**pus1 – Pseudouridylate synthase 1 homolog in Danio rerio**

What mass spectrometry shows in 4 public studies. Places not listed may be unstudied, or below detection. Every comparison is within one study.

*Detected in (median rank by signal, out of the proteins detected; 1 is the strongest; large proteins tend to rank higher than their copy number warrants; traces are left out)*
- PAC2 cells [#1400 of 6400 (1 study)]
- embryo [#1900 of 3800 (1 study)]
- liver [#3200 of 5200 (1 study)]
- larval trunk [#4600 of 6800 (1 study)]

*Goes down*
- day 28 (late stationary phase) vs day 4 (early exponential phase) [zebrafish PAC2 embryonic cell line cultured cells]: 1.5x (n=3)